## Protein CYR61 (Cyr61) in Mus musculus

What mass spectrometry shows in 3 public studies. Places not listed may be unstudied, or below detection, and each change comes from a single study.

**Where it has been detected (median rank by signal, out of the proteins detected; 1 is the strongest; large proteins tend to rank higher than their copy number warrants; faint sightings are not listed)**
- ML-1 cells | no. 4800 of 7000 (1 study)

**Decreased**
- Ndufs4 knockout vs non-targeting control [allograft tumors of mouse melanoma cells grown in C57BL/6 mice]: 2.7× (n=4)

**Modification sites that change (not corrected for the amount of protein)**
- S276 phosphorylation (Q3TX21): 450 mOsm/l medium vs 350 mOsm/l control, both at 37 °C [quiescent primary lung fibroblasts from mice, grown to confluence in culture]: 1.6× lower (n=2)
- S276 phosphorylation (Q3TX21): 32 °C vs 37 °C, both in 350 mOsm/l medium [quiescent primary lung fibroblasts from mice, grown to confluence in culture]: 1.7× lower (n=2)
- S277 phosphorylation (Q3TX21): 32 °C vs 37 °C, both in 350 mOsm/l medium [quiescent primary lung fibroblasts from mice, grown to confluence in culture]: 2.7× lower (n=2)
- S303 phosphorylation (Q3TX21): 450 mOsm/l medium vs 350 mOsm/l control, both at 37 °C [quiescent primary lung fibroblasts from mice, grown to confluence in culture]: 2× lower (n=2)
- S364 phosphorylation (Q3TX21): 450 mOsm/l medium vs 350 mOsm/l control, both at 37 °C [quiescent primary lung fibroblasts from mice, grown to confluence in culture]: 1.5× lower (n=2)
- S364 phosphorylation (Q3TX21): 32 °C vs 37 °C, both in 350 mOsm/l medium [quiescent primary lung fibroblasts from mice, grown to confluence in culture]: 1.4× lower (n=2)